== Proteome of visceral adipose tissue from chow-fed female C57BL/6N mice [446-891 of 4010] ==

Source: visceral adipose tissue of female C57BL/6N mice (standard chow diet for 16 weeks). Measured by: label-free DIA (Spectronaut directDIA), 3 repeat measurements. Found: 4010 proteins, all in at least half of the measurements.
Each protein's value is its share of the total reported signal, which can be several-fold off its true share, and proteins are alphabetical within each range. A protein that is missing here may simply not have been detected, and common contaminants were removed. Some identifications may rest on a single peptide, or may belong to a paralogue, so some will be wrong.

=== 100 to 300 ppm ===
Gene	Accession
A1bg	Q19LI2
Ablim1	Q8K4G5
Acaa1b	Q8VCH0
Acaca	Q5SWU9
Acadsb	Q9DBL1
Acadvl	P50544
Acat2	Q8CAY6
Acot1	O55137
Actr3	Q99JY9
Acyp1	P56376
Acyp2	P56375
Adh1	P00329
Adh5	P28474
Adrm1	Q9JKV1
Ahsg	P29699
Akap12	Q9WTQ5
Akr1c13	Q8VC28
Aldh1b1	Q9CZS1
Aldh7a1	Q9DBF1
Anp32b	Q9EST5
Anpep	P97449
Apeh	Q8R146
Apip	Q9WVQ5
Apmap	Q9D7N9
Apoa2	P09813
Apoa4	P06728
Aqp1	Q02013
Arcn1	Q5XJY5
Arf4	P61750
Arhgdib	Q61599
Arpc3	Q9JM76
Arpc4	P59999
Arpin	Q9D0A3
Atp1a1	Q8VDN2
Atp5f1c	Q91VR2
Atp5me	Q06185
Atp5mf	P56135
Atp5pd	Q9DCX2
Atp6v1a	P50516
Azgp1	Q64726
B2m	P01887
Baz2a	Q91YE5
Bcam	Q9R069
Bpgm	P15327
Bpnt1	Q9Z0S1
Btf3l4	Q9CQH7
Ca1	P13634
Ca2	P00920
Capn2	O08529
Cbr3	Q8K354
Cbx1	P83917
Cct2	P80314
Cct5	P80316
Cct6a	P80317
Cct8	P42932
Cd34	Q64314
Cfb	P04186
Chadl	E9Q7T7
Chchd3	Q9CRB9
Chpt1	Q8C025
Clybl	Q8R4N0
Cmpk1	Q9DBP5
Cnn3	Q9DAW9
Col14a1	Q80X19
Col6a2	Q02788
Copb2	O55029
Coro1c	Q9WUM4
Cox4i1	P19783
Cox6b1	P56391
Cox6c	Q9CPQ1
Cpa3	P15089
Cpn2	Q9DBB9
Cpne1	Q8C166
Cryz	P47199
Csad	Q9DBE0
Csde1	Q91W50
Dazap1	Q9JII5
Dbt	P53395
Dcaf8	Q8N7N5
Dctn2	Q99KJ8
Dctn3	Q9Z0Y1
Ddx17	Q501J6
Ddx3x	Q62167
Dhdh	Q9DBB8
Dlat	Q8BMF4
Dmd	P11531
Dnajb11	Q99KV1
Dnm2	P39054
Dpp4	P28843
Dynll2	Q9D0M5
Ech1	O35459
Ecm1	Q61508
Eea1	Q8BL66
Egfr	Q01279
Ehd1	Q9WVK4
Eif2s1	Q6ZWX6
Elavl1	P70372
Eno2	P17183
Epb41l2	O70318
Ephx2	P34914
Epor	P14753
Erp29	P57759
Erp44	Q9D1Q6
Esyt2	Q3TZZ7
F13a1	Q8BH61
Fbln1	Q08879
Fbln5	Q9WVH9
Fh	P97807
Fus	P56959
Galm	Q8K157
Ganab	Q8BHN3
Get3	O54984
Glod4	Q9CPV4
Glud1	P26443
Gns	Q8BFR4
Got1	P05201
Gpt	Q8QZR5
Grhpr	Q91Z53
Gstm2	P15626
Gyg1	Q9R062
H2-Ab1	P14483
H2ac20	Q64523
Hars1	Q61035
Hcls1	P49710
Hdlbp	Q8VDJ3
Hnrnpab	Q99020
Hnrnpl	Q8R081
Hnrnpm	Q9D0E1
Hnrnpu	Q8VEK3
Hprt1	P00493
Hsd17b10	O08756
Hsd17b4	P51660
Hsd17b8	P50171
Hspb1	P14602
Idh3g	P70404
Igkv6-17	P01633
Il1rap	Q61730
Inhca	Q9DBD0
Itih2	Q61703
Itpa	Q9D892
Jpt2	Q6PGH2
Kctd12	Q6WVG3
Kpnb1	P70168
Krt8	P11679
Lama5	Q61001
Lamp2	P17047
Lap3	Q9CPY7
Lcp1	Q61233
Lgals3	P16110
Lims2	Q91XD2
Lypla1	P97823
Map1lc3b	Q9CQV6
Map4	P27546
Mapk3	Q63844
Mat2b	Q99LB6
Mbnl1	Q9JKP5
Mccc1	Q99MR8
Mcpt4	P21812
Mfap2	P55002
Mfap5	Q9QZJ6
Mif	P34884
Mtap	Q9CQ65
Mtarc2	Q922Q1
Mtco2	P00405
Mustn1	Q99JI1
Myh10	Q61879
Myh4	Q5SX39
Myh8	P13542
Myl3	P09542
Myo1c	Q9WTI7
Nampt	Q99KQ4
Nap1l1	P28656
Napa	Q9DB05
Ndufb11	O09111
Ndufs3	Q9DCT2
Nherf1	P70441
Nme2	Q01768
Nptn	P97300
Nucks1	Q80XU3
Nudc	O35685
Nudt10	P0C027
Nudt5	Q9JKX6
Oat	P29758
Otub1	Q7TQI3
P01644	P01644
P01675	P01675
P01723	P01723
P01746	P01746
P84750	P84750
Pabpc1	P29341
Pacsin2	Q9WVE8
Pafah1b1	P63005
Pak2	Q8CIN4
Palmd	Q9JHU2
Pcbd1	P61458
Pccb	Q99MN9
Pcf11	G3X9Z4
Pdap1	Q3UHX2
Pdcd6ip	Q9WU78
Pdlim1	O70400
Pdlim4	P70271
Pdlim5	Q8CI51
Pgls	Q9CQ60
Pgrmc1	O55022
Plaat3	Q8R3U1
Plbd2	Q3TCN2
Pls3	Q99K51
Plxdc2	Q9DC11
Pmpcb	Q9CXT8
Pnp	P23492
Pnpla2	Q8BJ56
Postn	Q62009
Ppp1ca	P62137
Ppp1r12a	Q9DBR7
Ppp1r7	Q3UM45
Ppp2r2a	Q6P1F6
Prkar2a	P12367
Prkcsh	O08795
Psap	Q61207
Psat1	Q99K85
Psma3	O70435
Psma4	Q9R1P0
Psma5	Q9Z2U1
Psma6	Q9QUM9
Psmb1	O09061
Psmb7	P70195
Psmc3	O88685
Psmc6	P62334
Psmd9	Q9CR00
Psme1	P97371
Ptbp1	P17225
Ptges3	Q9R0Q7
Pts	Q9R1Z7
Purb	O35295
Pycr3	Q9DCC4
Pygb	Q8CI94
Qdpr	Q8BVI4
Rab11b	P46638
Rab1a	P62821
Rab5c	P35278
Rab8a	P55258
Ranbp1	P34022
Rbbp9	O88851
Rbm3	O89086
Rida	P52760
Rnf114	Q9ET26
Rpia	P47968
Rpl13	P47963
Rpl22	P67984
Rpl32	P62911
Rpl6	P47911
Rpl8	P62918
Rpn1	Q91YQ5
Rps11	P62281
Rps3a	P97351
Rps4x	P62702
Rps7	P62082
Rps8	P62242
Rsu1	Q01730
Ruvbl1	P60122
Ruvbl2	Q9WTM5
Samhd1	Q60710
Sars1	P26638
Sec31a	Q3UPL0
Secisbp2l	Q6A098
Selenop	P70274
Sepsecs	Q6P6M7
Septin7	O55131
Serpina1a	P07758
Serpinb6	Q60854
Sh3gl1	Q62419
Sh3glb2	Q8R3V5
She	Q8BSD5
Slc25a3	Q8VEM8
Slc25a4	P48962
Slc27a1	Q60714
Slc4a1	P04919
Smpd2	O70572
Snrnp70	Q62376
Snx12	O70493
Sod2	P09671
Sod3	O09164
Sorbs2	Q3UTJ2
Sorbs3	Q9R1Z8
Spr	Q64105
Sri	Q6P069
Srsf3	P84104
Srsf6	Q3TWW8
Steap4	Q923B6
Stom	P54116
Stx7	O70439
Sub1	P11031
Sugt1	Q9CX34
Suox	Q8R086
Syncrip	Q7TMK9
Tax1bp3	Q9DBG9
Tcp1	P11983
Thrap3	Q569Z6
Tln2	Q71LX4
Tma7	Q8K003
Tmem109	Q3UBX0
Tmem43	Q9DBS1
Tmpo	Q61033
Tnks1bp1	P58871
Tpd52l2	Q9CYZ2
Tppp	Q7TQD2
Tppp3	Q9CRB6
Ttn	A2ASS6
Tuba3a	P05214
Tuba4a	P68368
Tubb6	Q922F4
Twf1	Q91YR1
Txn	P10639
Txnl1	Q8CDN6
Txnrd1	Q9JMH6
Ube2l3	P68037
Ube2n	P61089
Ubxn1	Q922Y1
Ufm1	P61961
Uqcrb	Q9D855
Uqcrfs1	Q9CR68
Vasp	P70460
Vdac1	Q60932
Vps29	Q9QZ88
Vps35	Q9EQH3
Vta1	Q9CR26
Wasf2	Q8BH43
Ybx1	P62960
Znf185	Q62394
Zzef1	Q5SSH7

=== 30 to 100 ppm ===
Gene	Accession
Acad8	Q9D7B6
Aco1	P28271
Aebp1	Q640N1
Afm	O89020
Aldh1a1	P24549
Aldh4a1	Q8CHT0
Anxa11	P97384
Appl1	Q8K3H0
Atp6v1g1	Q9CR51
Bcap31	Q61335
Bgn	P28653
C4bpa	P08607
Cap1	P40124
Capg	P24452
Caprin1	Q60865
Capza1	P47753
Capza2	P47754
Casq1	O09165
Cbx3	P23198
Cct3	P80318
Cfl2	P45591
Chmp5	Q9D7S9
Cmpk2	Q3U5Q7
Coa7	Q921H9
Col18a1	P39061
Cops4	O88544
Cops5	O35864
Cox5a	P12787
Cpsf6	Q6NVF9
Cyc1	Q9D0M3
Dag1	Q62165
Dars1	Q922B2
Dbnl	Q62418
Ddah1	Q9CWS0
Ddost	O54734
Ddx39b	Q9Z1N5
Dpp3	Q99KK7
Eif6	O55135
Eml2	Q7TNG5
F2	P19221
Fbxo11	Q7TPD1
Fscn1	Q61553
Galk1	Q9R0N0
H1-0	P10922
H2-D1	P01899
Hacd2	Q9D3B1
Hibch	Q8QZS1
Hint1	P70349
Hmgcl	P38060
Hnrnpul2	Q00PI9
Hyou1	Q9JKR6
Iars2	Q8BIJ6
Iqgap1	Q9JKF1
Isyna1	Q9JHU9
Kank2	Q8BX02
Lamtor4	Q8CF66
Ldhb	P16125
Lims1	Q99JW4
Macroh2a1	Q9QZQ8
Mars1	Q68FL6
Mccc2	Q3ULD5
Mpp1	P70290
Naca	P70670
Nans	Q99J77
Ndrg1	Q62433
Nedd4	P46935
Nedd4l	Q8CFI0
Nfs1	Q9Z1J3
Nif3l1	Q9EQ80
Nono	Q99K48
Npc2	Q9Z0J0
Nqo2	Q9JI75
Oplah	Q8K010
P01806	P01806
Pa2g4	P50580
Papln	Q9EPX2
Parva	Q9EPC1
Pex1	Q5BL07
Pglyrp2	Q8VCS0
Pin1	Q9QUR7
Plxna4	Q80UG2
Pon3	Q62087
Ppp1r12c	Q3UMT1
Pqbp1	Q91VJ5
Prkaca	P05132
Prpf19	Q99KP6
Prph	P15331
Psmb4	P99026
Ptgr2	Q8VDQ1
Ptpn11	P35235
Qki	Q9QYS9
Qsox1	Q8BND5
Rbm14	Q8C2Q3
Rbpms	Q9WVB0
Rhoa	Q9QUI0
Rps23	P62267
Rps27l	Q6ZWY3
Rps3	P62908
Rpsa	P14206
Rras	P10833
Septin9	Q80UG5
Sf3b2	Q3UJB0
Snd1	Q78PY7
Spon1	Q8VCC9
Srsf4	Q8VE97
Srsf5	O35326
Srsf7	Q8BL97
Ssr1	Q9CY50
Tardbp	Q921F2
Thbs1	P35441
Thop1	Q8C1A5
Tpr	F6ZDS4
Tubb2a	Q7TMM9
Ugp2	Q91ZJ5
Vps26a	P40336
Xdh	Q00519